**BP0617 (TetR-family transcriptional regulator) in Bordetella pertussis**

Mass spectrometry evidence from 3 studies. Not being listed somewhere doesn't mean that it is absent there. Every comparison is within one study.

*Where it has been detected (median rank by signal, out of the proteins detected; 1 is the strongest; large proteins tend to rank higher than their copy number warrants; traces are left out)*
* cultured cells — rank 760 of 1900 (2 studies, 480 to 1000)

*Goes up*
* Bordetella pertussis Tohama I cultured in Steiner-Scholte medium | iron-depleted vs iron-replete medium, wild type | 9.3x (n=4)

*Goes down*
* Bordetella pertussis Tohama I cultured in Steiner-Scholte medium | hfq deletion vs wild type, both in iron-replete medium | quantified only in WT iron-replete (n=4)
* Bordetella pertussis Tohama I cultured in Steiner-Scholte medium | hfq deletion vs wild type, both in iron-depleted medium | quantified only in WT iron-depleted (n=4)